P28318 – Protein MRP-126 in Gallus gallus

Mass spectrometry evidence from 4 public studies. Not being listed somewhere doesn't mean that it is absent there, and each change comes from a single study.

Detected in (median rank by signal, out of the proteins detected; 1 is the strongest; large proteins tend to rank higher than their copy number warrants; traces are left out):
- egg tooth; no. 290 of 1400 (1 study)
- blood plasma; no. 260 of 660 (1 study)
- brain; no. 1400 of 6300 (1 study)

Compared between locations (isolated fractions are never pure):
- Gallus gallus embryo cells; migrasomes (collagen) vs cell body: 3x lower (n=3)